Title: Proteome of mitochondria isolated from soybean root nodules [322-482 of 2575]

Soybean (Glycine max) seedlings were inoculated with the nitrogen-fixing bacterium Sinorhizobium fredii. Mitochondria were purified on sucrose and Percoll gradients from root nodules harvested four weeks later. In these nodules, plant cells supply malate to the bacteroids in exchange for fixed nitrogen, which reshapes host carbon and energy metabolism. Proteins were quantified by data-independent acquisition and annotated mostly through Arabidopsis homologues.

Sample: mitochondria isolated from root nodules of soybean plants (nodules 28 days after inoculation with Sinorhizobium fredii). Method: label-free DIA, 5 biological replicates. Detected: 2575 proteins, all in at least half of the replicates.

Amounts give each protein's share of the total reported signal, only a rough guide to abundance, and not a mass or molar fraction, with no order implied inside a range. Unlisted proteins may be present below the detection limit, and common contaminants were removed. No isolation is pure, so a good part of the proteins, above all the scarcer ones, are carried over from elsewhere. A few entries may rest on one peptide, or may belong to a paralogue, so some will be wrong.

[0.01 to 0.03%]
Id	Accession	Description	Organism	Known location
AAT-1	P28011	Aspartate aminotransferase 1	Medicago sativa	cytoplasm
ABCC14	Q9LZJ5	ABC transporter C family member 14	Arabidopsis thaliana	membrane
ABCC2	Q42093	ABC transporter C family member 2	Arabidopsis thaliana	vacuole
ACX2	O65201	Acyl-coenzyme A oxidase 2, peroxisomal	Arabidopsis thaliana	peroxisome
AGT2	Q940M2	Alanine--glyoxylate aminotransferase 2 homolog 1, mitochondrial	Arabidopsis thaliana	mitochondrion
AHA10	Q43128	ATPase 10, plasma membrane-type	Arabidopsis thaliana	membrane
AHA11	Q9LV11	ATPase 11, plasma membrane-type	Arabidopsis thaliana	membrane
ALDH10A8	Q9S795	Aminoaldehyde dehydrogenase ALDH10A8, chloroplastic	Arabidopsis thaliana	cytoplasm and plastid
AOS3	Q8GZP5	Allene oxide synthase 3	Solanum lycopersicum	
ARGAH1	P46637	Arginase 1, mitochondrial	Arabidopsis thaliana	mitochondrion
ASE1	Q9SI61	Amidophosphoribosyltransferase 1, chloroplastic	Arabidopsis thaliana	plastid and chloroplast
ASP1	P46643	Aspartate aminotransferase, mitochondrial	Arabidopsis thaliana	mitochondrion
At1g14450	Q9M9R9	NADH dehydrogenase [ubiquinone] 1 beta subcomplex subunit 3-B	Arabidopsis thaliana	mitochondrion
At1g17220	Q9SHI1	Translation initiation factor IF-2, chloroplastic	Arabidopsis thaliana	plastid and chloroplast
At1g30230	P48006	Elongation factor 1-delta 1	Arabidopsis thaliana	
At1g60770	O22714	Large ribosomal subunit protein mL101 (rPPR4)	Arabidopsis thaliana	mitochondrion
At1g76200	Q8LDK3	NADH dehydrogenase [ubiquinone] 1 beta subcomplex subunit 2	Arabidopsis thaliana	mitochondrion
At2g20710	Q9SKU6	Pentatricopeptide repeat-containing protein At2g20710, mitochondrial	Arabidopsis thaliana	mitochondrion
At2g37230	Q9ZUU3	Large ribosomal subunit protein mL102 (rPPR5)	Arabidopsis thaliana	mitochondrion
At3g02490	Q9M891	Pentatricopeptide repeat-containing protein At3g02490, mitochondrial	Arabidopsis thaliana	mitochondrion
At3g02650	P0C896	Small ribosomal subunit protein mS80 (rPPR6)	Arabidopsis thaliana	mitochondrion
At3g12260	Q9LHI0	NADH dehydrogenase [ubiquinone] 1 alpha subcomplex subunit 6	Arabidopsis thaliana	mitochondrion
At4g11170	O82500	Putative disease resistance protein At4g11170	Arabidopsis thaliana	
At4g16800	F4JML5	Probable enoyl-CoA hydratase 2, mitochondrial	Arabidopsis thaliana	mitochondrion
At4g24830	Q9SZX3	Argininosuccinate synthase, chloroplastic	Arabidopsis thaliana	plastid and chloroplast
At4g27270	Q6NQE2	Probable NAD(P)H dehydrogenase (quinone) FQR1-like 1	Arabidopsis thaliana	cell membrane
At5g14590	Q8LPJ5	Isocitrate dehydrogenase [NADP], chloroplastic/mitochondrial	Arabidopsis thaliana	plastid and chloroplast
ATJ13	Q39079	Chaperone protein dnaJ 13	Arabidopsis thaliana	membrane
BAG7	Q9LVA0	BAG family molecular chaperone regulator 7	Arabidopsis thaliana	endoplasmic reticulum
BCCP2	Q9LLC1	Biotin carboxyl carrier protein of acetyl-CoA carboxylase 2, chloroplastic	Arabidopsis thaliana	plastid and chloroplast
CBR1	Q9ZNT1	NADH--cytochrome b5 reductase 1	Arabidopsis thaliana	mitochondrion
CLKR27	P28643	3-oxoacyl-[acyl-carrier-protein] reductase, chloroplastic	Cuphea lanceolata	plastid and chloroplast
CLPP4	Q94B60	ATP-dependent Clp protease proteolytic subunit 4, chloroplastic	Arabidopsis thaliana	plastid and chloroplast
CLPX1	Q9FK07	CLP protease regulatory subunit CLPX1, mitochondrial	Arabidopsis thaliana	mitochondrion
COQ3	O49354	Ubiquinone biosynthesis O-methyltransferase, mitochondrial	Arabidopsis thaliana	mitochondrion
CRTISO	Q8S4R4	Prolycopene isomerase, chloroplastic	Solanum lycopersicum	plastid and chloroplast
CSLH1	Q339N5	Cellulose synthase-like protein H1	Oryza sativa	Golgi
CYP19-3	Q38867	Peptidyl-prolyl cis-trans isomerase CYP19-3	Arabidopsis thaliana	cytoplasm
DGS1	Q8GUK1	Protein DGS1, mitochondrial	Arabidopsis thaliana	mitochondrion
DHAPS-1	P27608	Phospho-2-dehydro-3-deoxyheptonate aldolase 1, chloroplastic	Nicotiana tabacum	plastid and chloroplast
DIT1	Q41364	Dicarboxylate transporter 1, chloroplastic	Spinacia oleracea	plastid and chloroplast
ECA4	Q9XES1	Calcium-transporting ATPase 4, endoplasmic reticulum-type	Arabidopsis thaliana	membrane
EFTS	B9SEZ6	Elongation factor Ts, mitochondrial	Ricinus communis	mitochondrion
EO	Q84V25	2-methylene-furan-3-one reductase	Fragaria ananassa	
ETFQO	O22854	Electron transfer flavoprotein-ubiquinone oxidoreductase, mitochondrial	Arabidopsis thaliana	mitochondrion
FAX1	Q93V66	Protein FATTY ACID EXPORT 1, chloroplastic	Arabidopsis thaliana	plastid and chloroplast
FIS1	Q40255	Probable aldehyde dehydrogenase	Linum usitatissimum	
FRK2	Q42896	Fructokinase-2	Solanum lycopersicum	
GAF1	Q9SCQ6	Zinc finger protein GAI-ASSOCIATED FACTOR 1	Arabidopsis thaliana	nucleus
GAPB	P12859	Glyceraldehyde-3-phosphate dehydrogenase B, chloroplastic	Pisum sativum	plastid and chloroplast
GF14D	Q96453	14-3-3-like protein D	Glycine max	
GH3.5	Q6I581	Jasmonoyl--L-amino acid synthetase GH3.5	Oryza sativa	
GRXS9	O04341	Monothiol glutaredoxin-S9	Arabidopsis thaliana	cytoplasm
GYRB	Q5YLB4	DNA gyrase subunit B, chloroplastic/mitochondrial	Nicotiana benthamiana	plastid and chloroplast
H9BFQ2	H9BFQ2	Tropinone reductase-like 3	Erythroxylum coca	
HCC2	Q8LAL0	Protein SCO1 homolog 2, mitochondrial	Arabidopsis thaliana	mitochondrion
HCF101	Q6STH5	Fe-S cluster assembly factor HCF101, chloroplastic	Arabidopsis thaliana	plastid and chloroplast
HIR1	Q9FM19	Hypersensitive-induced response protein 1	Arabidopsis thaliana	cell membrane
HIR2	Q9CAR7	Hypersensitive-induced response protein 2	Arabidopsis thaliana	cell membrane
HO1	O48782	Heme oxygenase 1, chloroplastic	Arabidopsis thaliana	plastid and chloroplast
HSC-2	P27322	Heat shock cognate 70 kDa protein 2	Solanum lycopersicum	
HXK3	Q9LPS1	Hexokinase-3	Arabidopsis thaliana	mitochondrion
IBR3	Q8RWZ3	Probable acyl-CoA dehydrogenase IBR3	Arabidopsis thaliana	peroxisome
ICP55	F4HZG9	Intermediate cleaving peptidase 55, mitochondrial	Arabidopsis thaliana	mitochondrion and nucleus
IVD	Q9FS87	Isovaleryl-CoA dehydrogenase, mitochondrial	Solanum tuberosum	mitochondrion
KAS1	P52410	3-oxoacyl-[acyl-carrier-protein] synthase I, chloroplastic	Arabidopsis thaliana	plastid and chloroplast
KDSB	Q9C920	3-deoxy-manno-octulosonate cytidylyltransferase, mitochondrial	Arabidopsis thaliana	mitochondrion
LAP2	Q944P7	Leucine aminopeptidase 2, chloroplastic	Arabidopsis thaliana	plastid and chloroplast
LBD36	Q9FKZ3	LOB domain-containing protein 36	Arabidopsis thaliana	
LOS1	Q9ASR1	Elongation factor 2	Arabidopsis thaliana	cytoplasm
LOX1.5	P38417	Linoleate 9S-lipoxygenase-4	Glycine max	cytoplasm
LTA2	Q9SQI8	Dihydrolipoyllysine-residue acetyltransferase component 4 of pyruvate dehydrogenase complex, chloroplastic	Arabidopsis thaliana	plastid and chloroplast
MDAR5	P92947	Monodehydroascorbate reductase, chloroplastic/mitochondrial	Arabidopsis thaliana	plastid and chloroplast
MDH1	O48902	Malate dehydrogenase [NADP], chloroplastic	Medicago sativa	plastid and chloroplast
MEFG2	F4IW10	Elongation factor G-2, mitochondrial	Arabidopsis thaliana	mitochondrion
MOD1	Q9SLA8	Enoyl-[acyl-carrier-protein] reductase [NADH], chloroplastic	Arabidopsis thaliana	plastid and chloroplast
MSL1	Q8VZL4	Mechanosensitive ion channel protein 1, mitochondrial	Arabidopsis thaliana	mitochondrion
ND5	P10330	NADH-ubiquinone oxidoreductase chain 5	Oenothera berteroana	mitochondrion
NDC1	Q8GXR9	Alternative NAD(P)H-ubiquinone oxidoreductase C1, chloroplastic/mitochondrial	Arabidopsis thaliana	mitochondrion and plastid
NIFU4	Q9LIG6	NifU-like protein 4, mitochondrial	Arabidopsis thaliana	mitochondrion
NPR4	A2CIR5	Ankyrin repeat-containing protein NPR4	Oryza sativa	cell membrane
NQR	Q9LK88	NADPH:quinone oxidoreductase	Arabidopsis thaliana	cell membrane
O22518	O22518	Small ribosomal subunit protein uS2	Glycine max	cytoplasm
O24464	O24464	UMP-CMP kinase	Prunus armeniaca	cytoplasm and nucleus
OEP21	Q9SM57	Outer envelope pore protein 21, chloroplastic	Pisum sativum	plastid and etioplast membrane
OEP37	Q4LDF9	Outer envelope pore protein 37, chloroplastic	Pisum sativum	plastid and chloroplast
ORRM2	Q9FIU6	Organelle RRM domain-containing protein 2, mitochondrial	Arabidopsis thaliana	mitochondrion
Os02g0178400	P38385	Protein transport protein Sec61 subunit gamma	Oryza sativa	endoplasmic reticulum
Os03g0130400	Q10S93	Probable adenylate kinase 1, chloroplastic	Oryza sativa	mitochondrion
P04672	P04672	Nodulin-44	Glycine max	
P15102	P15102	Glutamine synthetase leaf isozyme, chloroplastic	Phaseolus vulgaris	plastid and chloroplast
P21616	P21616	Pyrophosphate-energized vacuolar membrane proton pump	Vigna radiata	vacuole
P26563	P26563	Aspartate aminotransferase P2, mitochondrial	Lupinus angustifolius	mitochondrion
P37142	P37142	Bifunctional aspartokinase/homoserine dehydrogenase, chloroplastic	Daucus carota	plastid and chloroplast
P38661	P38661	Probable protein disulfide-isomerase A6	Medicago sativa	endoplasmic reticulum
P48504	P48504	Cytochrome b-c1 complex subunit 6	Solanum tuberosum	mitochondrion
P80497	P80497	ATP synthase small subunit 6, mitochondrial	Solanum tuberosum	mitochondrion
PBC1	Q9XI05	Proteasome subunit beta type-3-A	Arabidopsis thaliana	cytoplasm and nucleus
PEX11C	Q9LQ73	Peroxisomal membrane protein 11C	Arabidopsis thaliana	peroxisome
PGD3	Q9FFR3	6-phosphogluconate dehydrogenase, decarboxylating 3, chloroplastic	Arabidopsis thaliana	plastid and chloroplast
PGDH2	O04130	D-3-phosphoglycerate dehydrogenase 2, chloroplastic	Arabidopsis thaliana	plastid and chloroplast
PIP2-7	Q9ATM4	Aquaporin PIP2-7	Zea mays	cell membrane
PMA4	Q03194	Plasma membrane ATPase 4	Nicotiana plumbaginifolia	cell membrane
PNP2	Q9S7G6	Polyribonucleotide nucleotidyltransferase 2, mitochondrial	Arabidopsis thaliana	mitochondrion
PPR336	Q8LE47	Small ribosomal subunit protein mS86 (rPPR1)	Arabidopsis thaliana	mitochondrion
PREP2	Q8VY06	Presequence protease 2, chloroplastic/mitochondrial	Arabidopsis thaliana	plastid and chloroplast
psbE	Q9BBR5	Cytochrome b559 subunit alpha	Lotus japonicus	plastid and chloroplast
PSP	O82796	Phosphoserine phosphatase, chloroplastic	Arabidopsis thaliana	plastid and chloroplast
PUR2	P52420	Phosphoribosylamine--glycine ligase, chloroplastic	Arabidopsis thaliana	plastid and chloroplast
PYRD	P32746	Dihydroorotate dehydrogenase (quinone), mitochondrial	Arabidopsis thaliana	mitochondrion
Q03460	Q03460	Glutamate synthase [NADH], amyloplastic	Medicago sativa	plastid and amyloplast
Q39817	Q39817	Calnexin homolog	Glycine max	endoplasmic reticulum
Q39839	Q39839	Nucleoside diphosphate kinase 1	Glycine max	
Q40467	Q40467	Eukaryotic initiation factor 4A-14	Nicotiana tabacum	
Q43317	Q43317	Cysteine synthase	Citrullus lanatus	cytoplasm
Q43463	Q43463	Ras-related protein Rab7	Glycine max	cell membrane
Q43848	Q43848	Transketolase, chloroplastic	Solanum tuberosum	plastid and chloroplast
Q9FUM1	Q9FUM1	Elongation factor 1-gamma	Prunus avium	
RABA2A	O04486	Ras-related protein RABA2a	Arabidopsis thaliana	endosome membrane and Golgi
RABF1	Q9CB01	Ras-related protein RABF1	Arabidopsis thaliana	early endosome membrane and endosome membrane
RAN3	Q8H156	GTP-binding nuclear protein Ran-3	Arabidopsis thaliana	nucleus
RKL1	Q9LP77	Probable inactive receptor kinase At1g48480	Arabidopsis thaliana	cell membrane
RPK2	Q9S7I6	LRR receptor-like serine/threonine-protein kinase RPK2	Arabidopsis thaliana	cell membrane
RPL10	Q9SPB3	Large ribosomal subunit protein uL16	Vitis riparia	
RPL15A	O23515	Large ribosomal subunit protein eL15z	Arabidopsis thaliana	
RPL17	P82194	Large ribosomal subunit protein bL17c	Spinacia oleracea	plastid and chloroplast
RPL2	P92812	Large ribosomal subunit protein uL2m	Oryza sativa	mitochondrion
RPL22B	Q9M9W1	Large ribosomal subunit protein eL22z	Arabidopsis thaliana	
RPL28C	Q9M0E2	Large ribosomal subunit protein eL28y	Arabidopsis thaliana	
RPL3B	Q9LRN8	Large ribosomal subunit protein uL3m	Arabidopsis thaliana	mitochondrion
RPL5	Q6UNT2	Large ribosomal subunit protein uL18	Cucumis sativus	cytoplasm and nucleus
RPN2	Q93Z16	Dolichyl-diphosphooligosaccharide--protein glycosyltransferase subunit 2	Arabidopsis thaliana	endoplasmic reticulum
RPS1	P26863	Small ribosomal subunit protein bS1m	Marchantia polymorpha	mitochondrion
RPS12	P27070	Small ribosomal subunit protein uS12m	Panax ginseng	mitochondrion
RPS15AE	Q9M0E0	Small ribosomal subunit protein uS8my	Arabidopsis thaliana	mitochondrion
RPS19	P27527	Small ribosomal subunit protein uS19m	Petunia hybrida	mitochondrion
RPS25B	Q9SIK2	Small ribosomal subunit protein eS25y	Arabidopsis thaliana	
RPS4A	Q93VH9	Small ribosomal subunit protein eS4z	Arabidopsis thaliana	cytoplasm
rps6	Q9M3V8	Small ribosomal subunit protein eS6	Asparagus officinalis	
RPS7	Q9ZNS1	Small ribosomal subunit protein eS7	Avicennia marina	
RPS9C	Q9FLF0	Small ribosomal subunit protein uS4y	Arabidopsis thaliana	
RRF	P82231	Ribosome-recycling factor, chloroplastic	Spinacia oleracea	plastid and chloroplast
SAC3C	Q67XV2	SAC3 family protein C	Arabidopsis thaliana	
SAHH	P68172	Adenosylhomocysteinase	Nicotiana sylvestris	
SHT	O64470	Spermidine hydroxycinnamoyl transferase	Arabidopsis thaliana	
STP13	Q94AZ2	Sugar transport protein 13	Arabidopsis thaliana	cell membrane
SULTR3;5	Q94LW6	Probable sulfate transporter 3.5	Arabidopsis thaliana	membrane
SURF1	Q9SE51	Surfeit locus protein 1	Arabidopsis thaliana	mitochondrion
SVR3	F4K410	Putative elongation factor TypA-like SVR3, chloroplastic	Arabidopsis thaliana	plastid and chloroplast
TIC110	O24303	Protein TIC110, chloroplastic	Pisum sativum	plastid and chloroplast
TIC40	Q8GT66	Protein TIC 40, chloroplastic	Pisum sativum	plastid and chloroplast
TIM14-3	Q9LYY2	Mitochondrial import inner membrane translocase subunit TIM14-3	Arabidopsis thaliana	mitochondrion
TIM17-2	Q9SP35	Mitochondrial import inner membrane translocase subunit TIM17-2	Arabidopsis thaliana	mitochondrion
TIM21	Q1G3L1	Probable mitochondrial import inner membrane translocase subunit TIM21	Arabidopsis thaliana	mitochondrion
TIM23-2	Q38820	Mitochondrial import inner membrane translocase subunit TIM23-2	Arabidopsis thaliana	mitochondrion
TIM50	Q8VYE2	Mitochondrial import inner membrane translocase subunit TIM50	Arabidopsis thaliana	mitochondrion
TPI	Q9M4S8	Triosephosphate isomerase, chloroplastic	Fragaria ananassa	plastid and chloroplast
TTL	Q9LVM5	Uric acid degradation bifunctional protein TTL	Arabidopsis thaliana	cell membrane and peroxisome
UGP	Q9LKG7	UTP--glucose-1-phosphate uridylyltransferase	Astragalus penduliflorus	cytoplasm
VSPA	P15490	Stem 28 kDa glycoprotein	Glycine max	
VTE3	Q9LY74	2-methyl-6-phytyl-1,4-hydroquinone methyltransferase, chloroplastic	Arabidopsis thaliana	plastid and chloroplast